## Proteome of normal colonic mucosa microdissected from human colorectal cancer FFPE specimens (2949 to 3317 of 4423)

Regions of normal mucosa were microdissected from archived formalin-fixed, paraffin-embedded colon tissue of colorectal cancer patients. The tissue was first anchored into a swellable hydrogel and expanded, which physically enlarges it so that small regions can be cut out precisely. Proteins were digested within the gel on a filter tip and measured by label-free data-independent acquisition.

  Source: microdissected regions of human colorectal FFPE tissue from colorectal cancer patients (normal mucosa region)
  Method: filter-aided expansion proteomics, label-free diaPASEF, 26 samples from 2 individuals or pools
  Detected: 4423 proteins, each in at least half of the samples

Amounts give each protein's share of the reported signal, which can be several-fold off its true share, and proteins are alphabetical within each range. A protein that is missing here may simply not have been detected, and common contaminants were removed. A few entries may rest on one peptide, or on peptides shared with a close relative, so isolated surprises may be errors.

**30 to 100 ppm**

| Symbol | Protein id |
| --- | --- |
| AAK1 | Q2M2I8 |
| AARS2 | Q5JTZ9 |
| ABCD3 | P28288 |
| ABCF1 | Q8NE71 |
| ACAD10 | Q6JQN1 |
| ACBD3 | Q9H3P7 |
| ACSL1 | P33121 |
| ADA2 | Q9NZK5 |
| AGK | Q53H12 |
| AGMAT | Q9BSE5 |
| AGO1 | Q9UL18 |
| AK1 | P00568 |
| AKAP1 | Q92667 |
| ALG13 | Q9NP73 |
| AMPD3 | Q01432 |
| ANAPC1 | Q9H1A4 |
| ANK3 | Q12955 |
| ANKHD1 | Q8IWZ3 |
| ANKS4B | Q8N8V4 |
| ANO6 | Q4KMQ2 |
| AP1M1 | Q9BXS5 |
| AP1S2 | P56377 |
| APBB1IP | Q7Z5R6 |
| ARFIP2 | P53365 |
| ARHGAP17 | Q68EM7 |
| ARHGAP25 | P42331 |
| ARHGAP27 | Q6ZUM4 |
| ARHGAP30 | Q7Z6I6 |
| ARHGAP35 | Q9NRY4 |
| ARHGEF18 | Q6ZSZ5 |
| ARHGEF6 | Q15052 |
| ARL6IP1 | Q15041 |
| ASNS | P08243 |
| ASPSCR1 | Q9BZE9 |
| ATP6V0A1 | Q93050 |
| ATP6V0D1 | P61421 |
| ATP8A1 | Q9Y2Q0 |
| ATP9B | O43861 |
| B4GALT3 | O60512 |
| BAG3 | O95817 |
| BHLHA15 | Q7RTS1 |
| BIN1 | O00499 |
| BPTF | Q12830 |
| BRD1 | O95696 |
| BTF3 | P20290 |
| C1QA | P02745 |
| C4BPA | P04003 |
| CA4 | P22748 |
| CACNA2D1 | P54289 |
| CAMSAP3 | Q9P1Y5 |
| CAP2 | P40123 |
| CAPRIN1 | Q14444 |
| CAPS | Q13938 |
| CASP7 | P55210 |
| CCDC39 | Q9UFE4 |
| CCDC50 | Q8IVM0 |
| CD163 | Q86VB7 |
| CDH13 | P55290 |
| CDKN2AIP | Q9NXV6 |
| CEACAM5 | P06731 |
| CELF2 | O95319 |
| CFI | P05156 |
| CHMP2B | Q9UQN3 |
| CHMP4A | Q9BY43 |
| CHST6 | Q9GZX3 |
| CIAO2A | Q9H5X1 |
| CIAPIN1 | Q6FI81 |
| CLCN7 | P51798 |
| CLPTM1 | O96005 |
| CLPX | O76031 |
| COA3 | Q9Y2R0 |
| COG2 | Q14746 |
| COL21A1 | Q96P44 |
| COQ5 | Q5HYK3 |
| COQ6 | Q9Y2Z9 |
| COQ8A | Q8NI60 |
| COX15 | Q7KZN9 |
| COX8A | P10176 |
| CPSF2 | Q9P2I0 |
| CRK | P46108 |
| CUL2 | Q13617 |
| CUX1 | Q13948 |
| DAB2IP | Q5VWQ8 |
| DBI | P07108 |
| DDC | P20711 |
| DDX60 | Q8IY21 |
| DENND4C | Q5VZ89 |
| DHRS7B | Q6IAN0 |
| DHX16 | O60231 |
| DIABLO | Q9NR28 |
| DIAPH2 | O60879 |
| DIS3L2 | Q8IYB7 |
| DNAJB12 | Q9NXW2 |
| DNAJC10 | Q8IXB1 |
| DOCK11 | Q5JSL3 |
| DOCK6 | Q96HP0 |
| DOCK7 | Q96N67 |
| DOCK8 | Q8NF50 |
| DPM1 | O60762 |
| DQX1 | Q8TE96 |
| DST | Q03001 |
| DTNA | Q9Y4J8 |
| EFL1 | Q7Z2Z2 |
| EIF2AK2 | P19525 |
| EMC2 | Q15006 |
| ENO2 | P09104 |
| ENTPD1 | P49961 |
| EPHB4 | P54760 |
| EPS8 | Q12929 |
| ERH | P84090 |
| ERLEC1 | Q96DZ1 |
| EXOC7 | Q9UPT5 |
| FAHD1 | Q6P587 |
| FAM3A | P98173 |
| FAM50A | Q14320 |
| FAU | P62861 |
| FBXO22 | Q8NEZ5 |
| FGD2 | Q7Z6J4 |
| FKBP1A | P62942 |
| FN3K | Q9H479 |
| FTO | Q9C0B1 |
| FTSJ3 | Q8IY81 |
| FUCA1 | P04066 |
| GABPB1 | Q06547 |
| GALT | P07902 |
| GATA6 | Q92908 |
| GATAD2B | Q8WXI9 |
| GCC1 | Q96CN9 |
| GEMIN5 | Q8TEQ6 |
| GET3 | O43681 |
| GGCT | O75223 |
| GLRX3 | O76003 |
| GOLGA5 | Q8TBA6 |
| GPD1 | P21695 |
| GPX2 | P18283 |
| GPX3 | P22352 |
| GRTP1 | Q5TC63 |
| GSTM2 | P28161 |
| GTF3C1 | Q12789 |
| GTPBP1 | O00178 |
| H1-3 | P16402 |
| HBG1 | P69891 |
| HIP1R | O75146 |
| HLX | Q14774 |
| HS1BP3 | Q53T59 |
| IGDCC4 | Q8TDY8 |
| IGHV3-23 | P01764 |
| IGKV1-27 | A0A075B6S5 |
| IGKV2-28 | A0A075B6P5 |
| IGKV6D-41 | A0A0C4DH26 |
| IGLV3-21 | P80748 |
| IL16 | Q14005 |
| INSR | P06213 |
| INTS1 | Q8N201 |
| IRF2BP2 | Q7Z5L9 |
| ISG20 | Q96AZ6 |
| ITGAM | P11215 |
| ITPR2 | Q14571 |
| ITSN1 | Q15811 |
| ITSN2 | Q9NZM3 |
| JAGN1 | Q8N5M9 |
| KIF21A | Q7Z4S6 |
| KLHDC4 | Q8TBB5 |
| L1CAM | P32004 |
| L2HGDH | Q9H9P8 |
| LAMA3 | Q16787 |
| LARP4B | Q92615 |
| LCLAT1 | Q6UWP7 |
| LDAH | Q9H6V9 |
| LEFTY1 | O75610 |
| LIG1 | P18858 |
| LNPK | Q9C0E8 |
| LRATD2 | Q96KN1 |
| LSM12 | Q3MHD2 |
| LTBP1 | Q14766 |
| LUC7L3 | O95232 |
| LXN | Q9BS40 |
| LYSMD2 | Q8IV50 |
| MACO1 | Q8N5G2 |
| MAD2L1 | Q13257 |
| MAGED2 | Q9UNF1 |
| MAGEE1 | Q9HCI5 |
| MAP1B | P46821 |
| MAP4K1 | Q92918 |
| MAPKAPK2 | P49137 |
| MARK2 | Q7KZI7 |
| MECR | Q9BV79 |
| MED20 | Q9H944 |
| MEPCE | Q7L2J0 |
| METTL13 | Q8N6R0 |
| MGAT1 | P26572 |
| MIOS | Q9NXC5 |
| MKI67 | P46013 |
| MORF4L2 | Q15014 |
| MRM3 | Q9HC36 |
| MRPL1 | Q9BYD6 |
| MRPL19 | P49406 |
| MRPL3 | P09001 |
| MRPL46 | Q9H2W6 |
| MRPS23 | Q9Y3D9 |
| MRPS24 | Q96EL2 |
| MRPS26 | Q9BYN8 |
| MSRB3 | Q8IXL7 |
| MT-CO1 | P00395 |
| MTA1 | Q13330 |
| MTX2 | O75431 |
| MYO1E | Q12965 |
| MYO1F | O00160 |
| NADK | O95544 |
| NADK2 | Q4G0N4 |
| NCBP1 | Q09161 |
| NDC1 | Q9BTX1 |
| NDRG2 | Q9UN36 |
| NDUFA4 | O00483 |
| NDUFA5 | Q16718 |
| NDUFAF3 | Q9BU61 |
| NDUFC2 | O95298 |
| NEDD4L | Q96PU5 |
| NEK9 | Q8TD19 |
| NELFA | Q9H3P2 |
| NELFB | Q8WX92 |
| NEMP1 | O14524 |
| NFIA | Q12857 |
| NHERF2 | Q15599 |
| NOSTRIN | Q8IVI9 |
| NUBPL | Q8TB37 |
| NUDT4 | Q9NZJ9 |
| NUFIP2 | Q7Z417 |
| OARD1 | Q9Y530 |
| OAS1 | P00973 |
| OCRL | Q01968 |
| OSBPL8 | Q9BZF1 |
| PACS1 | Q6VY07 |
| PADI2 | Q9Y2J8 |
| PANK4 | Q9NVE7 |
| PARP12 | Q9H0J9 |
| PAWR | Q96IZ0 |
| PDE8A | O60658 |
| PDF | Q9HBH1 |
| PDK3 | Q15120 |
| PDLIM2 | Q96JY6 |
| PDLIM4 | P50479 |
| PECR | Q9BY49 |
| PEX3 | P56589 |
| PHKA2 | P46019 |
| PICK1 | Q9NRD5 |
| PLBD2 | Q8NHP8 |
| PLD3 | Q8IV08 |
| PNKP | Q96T60 |
| PNP | P00491 |
| POLDIP3 | Q9BY77 |
| POLR1A | O95602 |
| POLR2K | P53803 |
| PON3 | Q15166 |
| PPP1R9B | Q96SB3 |
| PPP2R2A | P63151 |
| PPP5C | P53041 |
| PRXL2B | Q8TBF2 |
| PSPC1 | Q8WXF1 |
| PTAR1 | Q7Z6K3 |
| PTGIS | Q16647 |
| PTPN7 | P35236 |
| PTPRCAP | Q14761 |
| PTPRF | P10586 |
| PXMP2 | Q9NR77 |
| PYCR2 | Q96C36 |
| QNG1 | Q5T6V5 |
| RAB22A | Q9UL26 |
| RAB27A | P51159 |
| RAB3GAP1 | Q15042 |
| RAB5A | P20339 |
| RABGAP1 | Q9Y3P9 |
| RABL6 | Q3YEC7 |
| RAVER1 | Q8IY67 |
| RBM7 | Q9Y580 |
| REL | Q04864 |
| RENBP | P51606 |
| RHEB | Q15382 |
| RIOX2 | Q8IUF8 |
| RNF149 | Q8NC42 |
| RNF20 | Q5VTR2 |
| RPF2 | Q9H7B2 |
| RRP1B | Q14684 |
| RTF1 | Q92541 |
| RUFY3 | Q7L099 |
| RWDD1 | Q9H446 |
| SAP30L | Q9HAJ7 |
| SAR1B | Q9Y6B6 |
| SARG | Q9BW04 |
| SARS2 | Q9NP81 |
| SASS6 | Q6UVJ0 |
| SBF1 | O95248 |
| SDAD1 | Q9NVU7 |
| SDC4 | P31431 |
| SEMA4B | Q9NPR2 |
| SFT2D2 | O95562 |
| SH3KBP1 | Q96B97 |
| SLC12A7 | Q9Y666 |
| SLC27A1 | Q6PCB7 |
| SLC35A1 | P78382 |
| SLC7A1 | P30825 |
| SLPI | P03973 |
| SMARCA2 | P51531 |
| SMC4 | Q9NTJ3 |
| SMC5 | Q8IY18 |
| SMPDL3B | Q92485 |
| SNF8 | Q96H20 |
| SNU13 | P55769 |
| SOS1 | Q07889 |
| SPATS2L | Q9NUQ6 |
| SPINT1 | O43278 |
| SQSTM1 | Q13501 |
| SRPK1 | Q96SB4 |
| SS18 | Q15532 |
| STAT2 | P52630 |
| STBD1 | O95210 |
| STK11IP | Q8N1F8 |
| STK38L | Q9Y2H1 |
| STK4 | Q13043 |
| STRBP | Q96SI9 |
| SVIL | O95425 |
| TACC1 | O75410 |
| TAF6 | P49848 |
| TAPBPL | Q9BX59 |
| TASOR | Q9UK61 |
| TBC1D23 | Q9NUY8 |
| TBL2 | Q9Y4P3 |
| TGFB1I1 | O43294 |
| THBS1 | P07996 |
| THEM6 | Q8WUY1 |
| THEMIS2 | Q5TEJ8 |
| TIMM29 | Q9BSF4 |
| TIPRL | O75663 |
| TMC4 | Q7Z404 |
| TMED2 | Q15363 |
| TMED3 | Q9Y3Q3 |
| TMEM177 | Q53S58 |
| TMEM70 | Q9BUB7 |
| TMF1 | P82094 |
| TNIK | Q9UKE5 |
| TOR1AIP2 | Q8NFQ8 |
| TRA2A | Q13595 |
| TRAPPC13 | A5PLN9 |
| TRIM21 | P19474 |
| TRIM56 | Q9BRZ2 |
| TRIR | Q9BQ61 |
| TSSC4 | Q9Y5U2 |
| UBA7 | P41226 |
| UHRF2 | Q96PU4 |
| UNG | P13051 |
| UQCRB | P14927 |
| USP15 | Q9Y4E8 |
| UTP20 | O75691 |
| UTP25 | Q68CQ4 |
| VBP1 | P61758 |
| VDAC3 | Q9Y277 |
| WDR44 | Q5JSH3 |
| WDR59 | Q6PJI9 |
| WFS1 | O76024 |
| WIPF1 | O43516 |
| WLS | Q5T9L3 |
| YIPF6 | Q96EC8 |
| YKT6 | O15498 |
| YTHDC2 | Q9H6S0 |
| YTHDF2 | Q9Y5A9 |
| ZC3H14 | Q6PJT7 |
| ZCCHC8 | Q6NZY4 |
| ZNF207 | O43670 |
| ZXDA | P98168 |